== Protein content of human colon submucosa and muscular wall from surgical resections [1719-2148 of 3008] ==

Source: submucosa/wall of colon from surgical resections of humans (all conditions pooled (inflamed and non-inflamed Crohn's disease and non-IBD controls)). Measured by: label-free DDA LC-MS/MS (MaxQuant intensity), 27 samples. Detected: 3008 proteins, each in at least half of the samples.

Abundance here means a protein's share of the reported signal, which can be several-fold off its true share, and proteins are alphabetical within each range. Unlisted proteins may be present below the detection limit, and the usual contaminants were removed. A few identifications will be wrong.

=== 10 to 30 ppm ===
Short-chain specific acyl-CoA dehydrogenase, mitochondrial (ACADS) [P16219]; Axin interactor, dorsalization-associated protein (AIDA) [Q96BJ3]; Aminoacyl tRNA synthase complex-interacting multifunctional protein 1 (AIMP1) [Q12904]; Aldehyde dehydrogenase family 3 member A2 (ALDH3A2) [P51648]; Anoctamin-6 (ANO6) [Q4KMQ2]; Anthrax toxin receptor 2 (ANTXR2) [P58335]; AP-1 complex subunit beta-1 (AP1B1) [Q10567]; Rho guanine nucleotide exchange factor 1 (ARHGEF1) [Q92888]; ADP-ribosylation factor-like protein 6-interacting protein 1 (ARL6IP1) [Q15041]; Copper transport protein ATOX1 (ATOX1) [O00244]; Transcription factor BTF3 homolog 4 (BTF3L4) [Q96K17]; Complement C4-B (C4B) [P0C0L5]; Calcyclin-binding protein (CACYBP) [Q9HB71]; Protein CDV3 homolog (CDV3) [Q9UKY7]; Coiled-coil-helix-coiled-coil-helix domain-containing protein 2 (CHCHD2/CHCHD2P9) [Q9Y6H1]; L-xylulose reductase (DCXR) [Q7Z4W1]; Density-regulated protein (DENR) [O43583]; Dehydrogenase/reductase SDR family member 7 (DHRS7) [Q9Y394].
Folate receptor beta (FOLR2) [P14207]; Lysosomal alpha-glucosidase (GAA) [P10253]; Galactose mutarotase (GALM) [Q96C23]; GMP reductase 2 (GMPR2) [Q9P2T1]; Glucosamine-6-phosphate deaminase 1 (GNPDA1) [P46926]; Glycerol-3-phosphate dehydrogenase, mitochondrial (GPD2) [P43304]; Gasdermin-D (GSDMD) [P57764]; Eukaryotic peptide chain release factor GTP-binding subunit ERF3A (GSPT1) [P15170]; General transcription factor II-I (GTF2I) [P78347]; Heterogeneous nuclear ribonucleoprotein R (HNRNPR) [O43390]; Isocitrate dehydrogenase [NAD] subunit beta, mitochondrial (IDH3B) [O43837]; Isovaleryl-CoA dehydrogenase, mitochondrial (IVD) [P26440]; Alpha-2-macroglobulin receptor-associated protein (LRPAP1) [P30533]; Microsomal glutathione S-transferase 1 (MGST1) [P10620]; Nicotinamide N-methyltransferase (NNMT) [P40261]; Nucleolar protein 56 (NOP56) [O00567]; Protein mono-ADP-ribosyltransferase PARP14 (PARP14) [Q460N5]; Pericentrin (PCNT) [O95613].
Programmed cell death protein 10 (PDCD10) [Q9BUL8]; [Pyruvate dehydrogenase (acetyl-transferring)] kinase isozyme 3, mitochondrial (PDK3) [Q15120]; Phosphorylase b kinase regulatory subunit beta (PHKB) [Q93100]; Protein O-glucosyltransferase 3 (POGLUT3) [Q7Z4H8]; Serum paraoxonase/arylesterase 1 (PON1) [P27169]; Regenerating islet-derived protein 3-alpha (REG3A) [Q06141]; Transcription factor p65 (RELA) [Q04206]; Regulator of microtubule dynamics protein 1 (RMDN1) [Q96DB5]; Large ribosomal subunit protein eL27 (RPL27) [P61353]; Ribosomal protein S6 kinase alpha-3 (RPS6KA3) [P51812]; Protein S100-B (S100B) [P04271]; SUMO-activating enzyme subunit 1 (SAE1) [Q9UBE0]; Secretagogin (SCGN) [O76038]; Sodium channel protein type 7 subunit alpha (SCN7A) [Q01118]; Signal peptidase complex subunit 1 (SPCS1) [Q9Y6A9]; Signal recognition particle subunit SRP68 (SRP68) [Q9UHB9]; Transcription elongation factor A protein-like 3 (TCEAL3/TCEAL6/TCEAL5) [Q969E4]; Thrombospondin-4 (THBS4) [P35443].
TSC22 domain family protein 2 (TSC22D2) [O75157]; Tumor susceptibility gene 101 protein (TSG101) [Q99816]; Ufm1-specific protease 2 (UFSP2) [Q9NUQ7]; Zinc finger CCCH domain-containing protein 18 (ZC3H18) [Q86VM9]; CAAX prenyl protease 1 homolog (ZMPSTE24) [O75844].

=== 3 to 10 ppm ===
Palmitoyl-protein thioesterase ABHD10, mitochondrial (ABHD10) [Q9NUJ1]; Abl interactor 1 (ABI1) [Q8IZP0]; BRISC complex subunit Abraxas 2 (ABRAXAS2) [Q15018]; 3-ketoacyl-CoA thiolase, peroxisomal (ACAA1) [P09110]; Adenosine deaminase (ADA) [P00813]; ADP-ribosylhydrolase ARH3 (ADPRS) [Q9NX46]; Adenylosuccinate synthetase isozyme 2 (ADSS2) [P30520]; Activator of 90 kDa heat shock protein ATPase homolog 1 (AHSA1) [O95433]; A-kinase anchor protein 1, mitochondrial (AKAP1) [Q92667]; Aldo-keto reductase family 1 member C3 (AKR1C3) [P42330]; Delta-1-pyrroline-5-carboxylate synthase (ALDH18A1) [P54886]; Delta-1-pyrroline-5-carboxylate dehydrogenase, mitochondrial (ALDH4A1) [P30038]; THO complex subunit 4 (ALYREF) [Q86V81]; Rabankyrin-5 (ANKFY1) [Q9P2R3]; Acidic leucine-rich nuclear phosphoprotein 32 family member E (ANP32E) [Q9BTT0]; AP-1 complex subunit gamma-1 (AP1G1) [O43747]; AP-2 complex subunit sigma (AP2S1) [P53680]; AP-3 complex subunit beta-1 (AP3B1) [O00203]; DNA dC->dU-editing enzyme APOBEC-3C (APOBEC3C) [Q9NRW3]; Aquaporin-1 (AQP1) [P29972]; ADP-ribosylation factor 6 (ARF6) [P62330]; ADP-ribosylation factor GTPase-activating protein 2 (ARFGAP2) [Q8N6H7]; Arfaptin-1 (ARFIP1) [P53367]; Rho GTPase-activating protein 17 (ARHGAP17) [Q68EM7]; Rho guanine nucleotide exchange factor 17 (ARHGEF17) [Q96PE2]; ADP-ribosylation factor-like protein 8A (ARL8A) [Q96BM9]; Actin-related protein 2/3 complex subunit 5-like protein (ARPC5L) [Q9BPX5]; Ubiquitin-like-conjugating enzyme ATG3 (ATG3) [Q9NT62]; Atlastin-1 (ATL1) [Q8WXF7]; Sarcoplasmic/endoplasmic reticulum calcium ATPase 3 (ATP2A3) [Q93084].
V-type proton ATPase subunit G 1 (ATP6V1G1) [O75348]; V-type proton ATPase subunit H (ATP6V1H) [Q9UI12]; Ataxin-10 (ATXN10) [Q9UBB4]; BRISC and BRCA1-A complex member 1 (BABAM1) [Q9NWV8]; B-cell receptor-associated protein 29 (BCAP29) [Q9UHQ4]; Branched-chain-amino-acid aminotransferase, mitochondrial (BCAT2) [O15382]; Bcl-2-like protein 13 (BCL2L13) [Q9BXK5]; BH3-interacting domain death agonist (BID) [P55957]; Bleomycin hydrolase (BLMH) [Q13867]; BolA-like protein 2 (BOLA2) [Q9H3K6]; Bisphosphoglycerate mutase (BPGM) [P07738]; BRO1 domain-containing protein BROX (BROX) [Q5VW32]; ADP-ribosyl cyclase/cyclic ADP-ribose hydrolase 2 (BST1) [Q10588]; UPF0696 protein C11orf68 (C11orf68) [Q9H3H3]; Complement component C8 beta chain (C8B) [P07358]; Multifunctional protein CAD (CAD) [P27708]; Cell adhesion molecule 1 (CADM1) [Q9BY67]; Chromobox protein homolog 1 (CBX1) [P83916]; Chromobox protein homolog 3 (CBX3) [Q13185]; Coiled-coil domain-containing protein 50 (CCDC50) [Q8IVM0]; Coiled-coil domain-containing protein 93 (CCDC93) [Q567U6]; Coiled-coil domain-containing protein 9B (CCDC9B) [Q6ZUT6]; Hematopoietic progenitor cell antigen CD34 (CD34) [P28906]; ADP-ribosyl cyclase/cyclic ADP-ribose hydrolase 1 (CD38) [P28907]; CD82 antigen (CD82) [P27701]; Cdc42 effector protein 4 (CDC42EP4) [Q9H3Q1]; CDKN2A-interacting protein (CDKN2AIP) [Q9NXV6]; Centrin-2 (CETN2) [P41208]; Chromodomain-helicase-DNA-binding protein 4 (CHD4) [Q14839]; Charged multivesicular body protein 1b (CHMP1B) [Q7LBR1].
Charged multivesicular body protein 2b (CHMP2B) [Q9UQN3]; Charged multivesicular body protein 6 (CHMP6) [Q96FZ7]; Calcineurin B homologous protein 1 (CHP1) [Q99653]; Cold-inducible RNA-binding protein (CIRBP) [Q14011]; Cytoskeleton-associated protein 5 (CKAP5) [Q14008]; Creatine kinase M-type (CKM) [P06732]; Cytochrome c oxidase assembly factor 3 homolog, mitochondrial (COA3) [Q9Y2R0]; Collagen alpha-1(XV) chain (COL15A1) [P39059]; Coatomer subunit epsilon (COPE) [O14579]; COP9 signalosome complex subunit 8 (COPS8) [Q99627]; Carboxypeptidase Q (CPQ) [Q9Y646]; Cleavage and polyadenylation specificity factor subunit 6 (CPSF6) [Q16630]; Cellular retinoic acid-binding protein 1 (CRABP1) [P29762]; Cystatin-C (CST3) [P01034]; C-terminal-binding protein 1 (CTBP1/CTBP2) [Q13363]; Cathepsin S (CTSS) [P25774]; Cullin-2 (CUL2) [Q13617]; NADH-cytochrome b5 reductase 1 (CYB5R1) [Q9UHQ9]; Cytochrome P450 20A1 (CYP20A1) [Q6UW02]; DAZ-associated protein 1 (DAZAP1) [Q96EP5]; Dynactin subunit 4 (DCTN4) [Q9UJW0]; DCN1-like protein 1 (DCUN1D1) [Q96GG9]; DNA fragmentation factor subunit alpha (DFFA) [O00273]; Dehydrogenase/reductase SDR family member 4 (DHRS4/DHRS4L1) [Q9BTZ2]; ATP-dependent RNA helicase DHX15 (DHX15) [O43143]; Diablo IAP-binding mitochondrial protein (DIABLO) [Q9NR28]; Protein diaphanous homolog 2 (DIAPH2) [O60879]; Disco-interacting protein 2 homolog C (DIP2C) [Q9Y2E4]; Disks large homolog 1 (DLG1) [Q12959]; DnaJ homolog subfamily A member 1 (DNAJA1) [P31689].
DnaJ homolog subfamily B member 1 (DNAJB1) [P25685]; DnaJ homolog subfamily B member 2 (DNAJB2) [P25686]; DnaJ homolog subfamily C member 5 (DNAJC5) [Q9H3Z4]; Dermatopontin (DPT) [Q07507]; Dihydropyrimidine dehydrogenase [NADP(+)] (DPYD) [Q12882]; Developmentally-regulated GTP-binding protein 1 (DRG1) [Q9Y295]; E3 ubiquitin-protein ligase DTX3L (DTX3L) [Q8TDB6]; Deoxyuridine 5'-triphosphate nucleotidohydrolase, mitochondrial (DUT) [P33316]; Extracellular matrix protein 1 (ECM1) [Q16610]; Endothelial differentiation-related factor 1 (EDF1) [O60869]; Eukaryotic translation initiation factor 3 subunit D (EIF3D) [O15371]; Eukaryotic translation initiation factor 3 subunit J (EIF3J) [O75822]; Eukaryotic translation initiation factor 6 (EIF6) [P56537]; ELAV-like protein 2 (ELAVL2/ELAVL4/ELAVL3) [Q12926]; Echinoderm microtubule-associated protein-like 2 (EML2) [O95834]; Alpha-endosulfine (ENSA) [O43768]; Protein 4.2 (EPB42) [P16452]; Epithelial cell adhesion molecule (EPCAM) [P16422]; Endoplasmic reticulum-Golgi intermediate compartment protein 1 (ERGIC1) [Q969X5]; RNA-binding protein EWS (EWSR1) [Q01844]; Exocyst complex component 4 (EXOC4) [Q96A65]; Coagulation factor XII (F12) [P00748]; Gastrotropin (FABP6) [P51161]; Protocadherin Fat 3 (FAT3) [Q8TDW7]; Filamin-binding LIM protein 1 (FBLIM1) [Q8WUP2]; Filamin A-interacting protein 1-like (FILIP1L) [Q4L180]; Peptidyl-prolyl cis-trans isomerase FKBP11 (FKBP11) [Q9NYL4]; Peptidyl-prolyl cis-trans isomerase FKBP8 (FKBP8) [Q14318]; Formin-like protein 1 (FMNL1) [O95466]; Fructosamine-3-kinase (FN3K) [Q9H479].
Far upstream element-binding protein 3 (FUBP3) [Q96I24]; RNA-binding protein FXR1 (FXR1) [P51114]; Gamma-aminobutyric acid receptor-associated protein-like 2 (GABARAPL2) [P60520]; Growth hormone-inducible transmembrane protein (GHITM) [Q9H3K2]; GTPase IMAP family member 1 (GIMAP1) [Q8WWP7]; Ganglioside GM2 activator (GM2A) [P17900]; GDP-mannose 4,6 dehydratase (GMDS) [O60547]; Glia maturation factor beta (GMFB) [P60983]; GMP synthase [glutamine-hydrolyzing] (GMPS) [P49915]; Guanine nucleotide-binding protein G(I)/G(S)/G(O) subunit gamma-7 (GNG7) [O60262]; Golgin subfamily A member 3 (GOLGA3) [Q08378]; Golgi reassembly-stacking protein 2 (GORASP2) [Q9H8Y8]; Cell surface A33 antigen (GPA33) [Q99795]; Gephyrin (GPHN) [Q9NQX3]; Progranulin (GRN) [P28799]; GrpE protein homolog 1, mitochondrial (GRPEL1) [Q9HAV7]; Glutathione S-transferase theta-1 (GSTT1) [P30711]; Beta-glucuronidase (GUSB) [P08236]; Glycophorin-A (GYPA) [P02724]; Very-long-chain (3R)-3-hydroxyacyl-CoA dehydratase 3 (HACD3) [Q9P035]; Haloacid dehalogenase-like hydrolase domain-containing protein 2 (HDHD2) [Q9H0R4]; Adenosine 5'-monophosphoramidase HINT2 (HINT2) [Q9BX68]; HLA class II histocompatibility antigen, DQ beta 1 chain (HLA-DQB1) [P01920]; Heme oxygenase 2 (HMOX2) [P30519]; Heterogeneous nuclear ribonucleoprotein A/B (HNRNPAB) [Q99729]; Heterogeneous nuclear ribonucleoprotein D-like (HNRNPDL) [O14979]; Protein Hook homolog 3 (HOOK3) [Q86VS8]; Heat shock 70 kDa protein 12B (HSPA12B) [Q96MM6]; Isoamyl acetate-hydrolyzing esterase 1 homolog (IAH1) [Q2TAA2]; Interferon-induced 35 kDa protein (IFI35) [P80217].
Insulin-like growth factor-binding protein 7 (IGFBP7) [Q16270]; Immunoglobulin heavy variable 1-46 (IGHV1-46) [P01743]; Integrin alpha-M (ITGAM) [P11215]; Calcium-activated potassium channel subunit alpha-1 (KCNMA1) [Q12791]; Alpha-ketoglutarate dehydrogenase component 4 (KGD4) [P82909]; Importin subunit alpha-7 (KPNA6/KPNA5) [O60684]; Lysosome-associated membrane glycoprotein 2 (LAMP2) [P13473]; Ragulator complex protein LAMTOR1 (LAMTOR1) [Q6IAA8]; LIM and calponin homology domains-containing protein 1 (LIMCH1) [Q9UPQ0]; Protein lin-7 homolog C (LIN7C) [Q9NUP9]; LIM and cysteine-rich domains protein 1 (LMCD1) [Q9NZU5]; Leucyl-cystinyl aminopeptidase (LNPEP) [Q9UIQ6]; E3 ubiquitin-protein ligase LRSAM1 (LRSAM1) [Q6UWE0]; Leucine zipper transcription factor-like protein 1 (LZTFL1) [Q9NQ48]; Microtubule-associated protein 1 light chain 3 beta (MAP1LC3B/MAP1LC3B2) [Q9GZQ8]; Dual specificity mitogen-activated protein kinase kinase 1 (MAP2K1) [Q02750]; Dual specificity mitogen-activated protein kinase kinase 3 (MAP2K3) [P46734]; Microtubule-associated protein tau (MAPT) [P10636]; Membrane-bound acylglycerophosphatidylinositol O-acyltransferase MBOAT7 (MBOAT7) [Q96N66]; Methionine aminopeptidase 2 (METAP2) [P50579]; MICAL-like protein 1 (MICALL1) [Q8N3F8]; MOB kinase activator 1A (MOB1A/MOB1B) [Q9H8S9]; MOB-like protein phocein (MOB4) [Q9Y3A3]; Mannosyl-oligosaccharide glucosidase (MOGS) [Q13724]; 3-mercaptopyruvate sulfurtransferase (MPST) [P25325]; Mitochondrial amidoxime reducing component 2 (MTARC2) [Q969Z3]; c-Myc-binding protein (MYCBP) [Q99417]; Unconventional myosin-Id (MYO1D) [O94832]; N-alpha-acetyltransferase 10 (NAA10) [P41227]; NAD kinase 2, mitochondrial (NADK2) [Q4G0N4].
Gamma-soluble NSF attachment protein (NAPG) [Q99747]; Neurocalcin-delta (NCALD) [P61601]; NADH dehydrogenase [ubiquinone] 1 alpha subcomplex subunit 2 (NDUFA2) [O43678]; NADH dehydrogenase [ubiquinone] 1 alpha subcomplex subunit 6 (NDUFA6) [P56556]; NADH dehydrogenase [ubiquinone] 1 beta subcomplex subunit 3 (NDUFB3) [O43676]; NADH dehydrogenase [ubiquinone] 1 beta subcomplex subunit 8, mitochondrial (NDUFB8) [O95169]; NADH dehydrogenase [ubiquinone] 1 beta subcomplex subunit 9 (NDUFB9) [Q9Y6M9]; NADH dehydrogenase [ubiquinone] iron-sulfur protein 5 (NDUFS5) [O43920]; NADH dehydrogenase [ubiquinone] iron-sulfur protein 7, mitochondrial (NDUFS7) [O75251]; Serine/threonine-protein kinase Nek7 (NEK7) [Q8TDX7]; NHL repeat-containing protein 2 (NHLRC2) [Q8NBF2]; Protein Niban 2 (NIBAN2) [Q96TA1]; Nucleolar protein 3 (NOL3) [O60936]; Nuclear receptor-binding protein (NRBP1) [Q9UHY1]; Neuropilin-1 (NRP1) [O14786]; Neuropilin-2 (NRP2) [O60462]; 5'(3')-deoxyribonucleotidase, cytosolic type (NT5C) [Q8TCD5]; Cleavage and polyadenylation specificity factor subunit 5 (NUDT21) [O43809]; Nuclear pore glycoprotein p62 (NUP62) [P37198]; Nuclear pore complex protein Nup93 (NUP93) [Q8N1F7]; OCIA domain-containing protein 1 (OCIAD1) [Q9NX40]; Polyadenylate-binding protein-interacting protein 1 (PAIP1) [Q9H074]; Protein PAXX (PAXX) [Q9BUH6]; Protein PBDC1 (PBDC1) [Q9BVG4]; Proliferating cell nuclear antigen (PCNA) [P12004]; Myomegalin (PDE4DIP) [Q5VU43]; Pyruvate dehydrogenase protein X component, mitochondrial (PDHX) [O00330]; Protein disulfide-isomerase A5 (PDIA5) [Q14554]; Sister chromatid cohesion protein PDS5 homolog B (PDS5B) [Q9NTI5]; Phosphoacetylglucosamine mutase (PGM3) [O95394].
Pleckstrin homology-like domain family B member 1 (PHLDB1) [Q86UU1]; Phosphatidylinositol 5-phosphate 4-kinase type-2 alpha (PIP4K2A) [P48426]; Presequence protease, mitochondrial (PITRM1) [Q5JRX3]; Serine/threonine-protein kinase N1 (PKN1) [Q16512]; Phospholipase A-2-activating protein (PLAA) [Q9Y263]; Pleckstrin homology domain-containing family G member 1 (PLEKHG1) [Q9ULL1]; Phosphomannomutase 2 (PMM2) [O15305]; Phosphomevalonate kinase (PMVK) [Q15126]; Pyridoxine-5'-phosphate oxidase (PNPO) [Q9NVS9]; NADPH--cytochrome P450 reductase (POR) [P16435]; Platelet basic protein (PPBP) [P02775]; Peptidyl-prolyl cis-trans isomerase-like 1 (PPIL1) [Q9Y3C6]; Protein phosphatase 1G (PPM1G) [O15355]; Phostensin (PPP1R18) [Q6NYC8]; Serine/threonine-protein phosphatase 2A 55 kDa regulatory subunit B alpha isoform (PPP2R2A) [P63151]; Serine/threonine-protein phosphatase 2A 56 kDa regulatory subunit delta isoform (PPP2R5D) [Q14738]; Serine/threonine-protein phosphatase 2A 56 kDa regulatory subunit epsilon isoform (PPP2R5E) [Q16537]; Palmitoyl-protein thioesterase 1 (PPT1) [P50897]; cAMP-dependent protein kinase catalytic subunit alpha (PRKACA) [P17612]; 5'-AMP-activated protein kinase subunit gamma-1 (PRKAG1) [P54619]; Protein kinase C beta type (PRKCB) [P05771]; Protein arginine N-methyltransferase 1 (PRMT1) [Q99873]; Protein arginine N-methyltransferase 5 (PRMT5) [O14744]; Pre-mRNA-processing-splicing factor 8 (PRPF8) [Q6P2Q9]; Phosphoribosyl pyrophosphate synthase-associated protein 2 (PRPSAP2) [O60256]; Peroxiredoxin-like 2A (PRXL2A) [Q9BRX8]; 26S proteasome non-ATPase regulatory subunit 8 (PSMD8) [P48556]; N-acetyltaurine hydrolase (PTER) [Q96BW5]; Prostaglandin E synthase 2 (PTGES2) [Q9H7Z7]; Tyrosine-protein phosphatase non-receptor type 1 (PTPN1) [P18031].
Poly(U)-binding-splicing factor PUF60 (PUF60) [Q9UHX1]; KH domain-containing RNA-binding protein QKI (QKI) [Q96PU8]; Nicotinate-nucleotide pyrophosphorylase [carboxylating] (QPRT) [Q15274]; Ras-related protein Rab-3D (RAB3D) [O95716]; Ankycorbin (RAI14) [Q9P0K7]; Ras-related protein Ral-B (RALB) [P11234]; E3 SUMO-protein ligase RanBP2 (RANBP2) [P49792]; Ras-related protein Rap-2c (RAP2C) [Q9Y3L5]; Retinol-binding protein 1 (RBP1) [P09455]; Protein RCC2 (RCC2) [Q9P258]; CapZ-interacting protein (RCSD1) [Q6JBY9]; Retinol dehydrogenase 11 (RDH11) [Q8TC12]; ATP-dependent DNA helicase Q1 (RECQL) [P46063]; Protein RER1 (RER1) [O15258]; Raftlin (RFTN1) [Q14699]; Rho-related GTP-binding protein RhoB (RHOB) [P62745]; Non-secretory ribonuclease (RNASE2) [P10153]; E3 ubiquitin-protein ligase RNF114 (RNF114) [Q9Y508]; E3 ubiquitin-protein ligase RNF213 (RNF213) [Q63HN8]; Large ribosomal subunit protein eL21 (RPL21) [P46778]; Large ribosomal subunit protein eL24 (RPL24) [P83731]; Large ribosomal subunit protein eL32 (RPL32) [P62910]; Small ribosomal subunit protein eS24 (RPS24) [P62847]; RNA 3'-terminal phosphate cyclase (RTCA) [O00442]; Secretory carrier-associated membrane protein 2 (SCAMP2) [O15127]; Saccharopine dehydrogenase-like oxidoreductase (SCCPDH) [Q8NBX0]; Stearoyl-CoA desaturase 5 (SCD5) [Q86SK9]; Signal peptidase complex catalytic subunit SEC11A (SEC11A) [P67812]; Protein transport protein Sec61 subunit beta (SEC61B) [P60468]; Selenoprotein M (SELENOM) [Q8WWX9].
Selenide, water dikinase 1 (SEPHS1) [P49903]; Septin-8 (SEPTIN8) [Q92599]; Sideroflexin-1 (SFXN1) [Q9H9B4]; Epsilon-sarcoglycan (SGCE) [O43556]; SH3 domain-binding protein 1 (SH3BP1) [Q9Y3L3]; Serine hydroxymethyltransferase, cytosolic (SHMT1) [P34896]; Tyrosine-protein phosphatase non-receptor type substrate 1 (SIRPA/SIRPB1) [P78324]; Solute carrier family 12 member 2 (SLC12A2) [P55011]; Mitochondrial carnitine/acylcarnitine carrier protein (SLC25A20) [O43772]; Long-chain fatty acid transport protein 3 (SLC27A3) [Q5K4L6]; Equilibrative nucleoside transporter 1 (SLC29A1) [Q99808]; Amino acid transporter heavy chain SLC3A2 (SLC3A2) [P08195]; Choline transporter-like protein 2 (SLC44A2) [Q8IWA5]; Sodium/calcium exchanger 1 (SLC8A1) [P32418]; SWI/SNF-related matrix-associated actin-dependent regulator of chromatin subfamily A member 5 (SMARCA5) [O60264]; U1 small nuclear ribonucleoprotein A (SNRPA) [P09012]; U2 small nuclear ribonucleoprotein A' (SNRPA1) [P09661]; Small nuclear ribonucleoprotein Sm D1 (SNRPD1) [P62314]; Small nuclear ribonucleoprotein F (SNRPF) [P62306]; Small nuclear ribonucleoprotein G (SNRPG/SNRPGP15) [P62308]; Sorting nexin-27 (SNX27) [Q96L92]; Signal peptidase complex subunit 3 (SPCS3) [P61009]; Sequestosome-1 (SQSTM1) [Q13501]; Spermidine synthase (SRM) [P19623]; Signal recognition particle 14 kDa protein (SRP14) [P37108]; Signal recognition particle subunit SRP72 (SRP72) [O76094]; Signal recognition particle 9 kDa protein (SRP9) [P49458]; Signal recognition particle receptor subunit beta (SRPRB) [Q9Y5M8]; Serine/arginine-rich splicing factor 3 (SRSF3) [P84103]; Serine/arginine-rich splicing factor 4 (SRSF4) [Q08170].
Sarcospan (SSPN) [Q14714]; Translocon-associated protein subunit delta (SSR4) [P51571]; Signal transducer and activator of transcription 6 (STAT6) [P42226]; Serine/threonine-protein kinase 24 (STK24) [Q9Y6E0]; Serine/threonine-protein kinase 4 (STK4) [Q13043]; Striatin-3 (STRN3) [Q13033]; Syntaxin-12 (STX12) [Q86Y82]; Small ubiquitin-related modifier 1 (SUMO1) [P63165]; SUN domain-containing protein 1 (SUN1) [O94901]; Sulfite oxidase, mitochondrial (SUOX) [P51687]; Surfeit locus protein 4 (SURF4) [O15260]; Sushi domain-containing protein 2 (SUSD2) [Q9UGT4]; Switch-associated protein 70 (SWAP70) [Q9UH65]; Synapse-associated protein 1 (SYAP1) [Q96A49]; Syncoilin (SYNC) [Q9H7C4]; Nesprin-1 (SYNE1) [Q8NF91]; Nesprin-2 (SYNE2) [Q8WXH0]; Synaptogyrin-2 (SYNGR2) [O43760]; Synaptojanin-2-binding protein (SYNJ2BP) [P57105]; Transforming acidic coiled-coil-containing protein 2 (TACC2) [O95359]; Antigen peptide transporter 2 (TAP2) [Q03519]; Transcription elongation factor A protein 1 (TCEA1) [P23193]; Treacle protein (TCOF1) [Q13428]; Very-long-chain enoyl-CoA reductase (TECR) [Q9NZ01]; Thyroid hormone receptor-associated protein 3 (THRAP3) [Q9Y2W1]; THUMP domain-containing protein 1 (THUMPD1) [Q9NXG2]; Mitochondrial import inner membrane translocase subunit Tim10 (TIMM10) [P62072]; Mitochondrial import inner membrane translocase subunit Tim13 (TIMM13) [Q9Y5L4]; Mitochondrial import inner membrane translocase subunit TIM50 (TIMM50) [Q3ZCQ8]; Transmembrane 9 superfamily member 3 (TM9SF3) [Q9HD45].
Transmembrane emp24 domain-containing protein 7 (TMED7) [Q9Y3B3]; Cell cycle control protein 50A (TMEM30A) [Q9NV96]; Tropomodulin-3 (TMOD3) [Q9NYL9]; Thioredoxin-related transmembrane protein 4 (TMX4) [Q9H1E5]; TOM1-like protein 2 (TOM1L2) [Q6ZVM7]; Mitochondrial import receptor subunit TOM22 homolog (TOMM22) [Q9NS69]; Torsin-1A-interacting protein 2 (TOR1AIP2) [Q8NFQ8]; Tripeptidyl-peptidase 2 (TPP2) [P29144]; E3 ubiquitin-protein ligase TRIM21 (TRIM21) [P19474]; E3 ubiquitin/ISG15 ligase TRIM25 (TRIM25) [Q14258]; Tripartite motif-containing protein 3 (TRIM3) [O75382]; E3 ubiquitin-protein ligase TRIM47 (TRIM47) [Q96LD4]; Tetratricopeptide repeat protein 1 (TTC1) [Q99614]; Tubulin beta-3 chain (TUBB3) [Q13509]; Alpha-taxilin (TXLNA) [P40222]; Thioredoxin reductase 2, mitochondrial (TXNRD2) [Q9NNW7]; Splicing factor U2AF 35 kDa subunit (U2AF1/U2AF1L4) [Q01081]; NEDD8-activating enzyme E1 catalytic subunit (UBA3) [Q8TBC4]; Ubiquitin-associated protein 2-like (UBAP2L) [Q14157]; SUMO-conjugating enzyme UBC9 (UBE2I) [P63279]; Ubiquitin-protein ligase E3A (UBE3A) [Q05086]; E3 ubiquitin-protein ligase UBR1 (UBR1) [Q8IWV7]; E3 ubiquitin-protein ligase UBR4 (UBR4) [Q5T4S7]; UBX domain-containing protein 4 (UBXN4) [Q92575]; Ubiquitin-fold modifier-conjugating enzyme 1 (UFC1) [Q9Y3C8]; Ubiquitin recognition factor in ER-associated degradation protein 1 (UFD1) [Q92890]; Cytochrome b-c1 complex subunit 6, mitochondrial (UQCRH) [P07919]; Protein VAC14 homolog (VAC14) [Q08AM6]; Vesicle-associated membrane protein 8 (VAMP8) [Q9BV40]; Prefoldin subunit 3 (VBP1) [P61758].
Vacuolar protein sorting-associated protein 18 homolog (VPS18) [Q9P253]; Vacuolar protein sorting-associated protein 28 homolog (VPS28) [Q9UK41]; Vacuolar protein sorting-associated protein VTA1 homolog (VTA1) [Q9NP79]; WD repeat-containing protein 13 (WDR13) [Q9H1Z4]; Wolframin (WFS1) [O76024]; Serine/threonine-protein kinase WNK2 (WNK2) [Q9Y3S1]; Exportin-7 (XPO7) [Q9UIA9]; Y-box-binding protein 3 (YBX3) [P16989]; Synaptobrevin homolog YKT6 (YKT6) [O15498]; YTH domain-containing family protein 3 (YTHDF3/YTHDF1) [Q7Z739]; Zinc finger CCCH-type antiviral protein 1 (ZC3HAV1) [Q7Z2W4].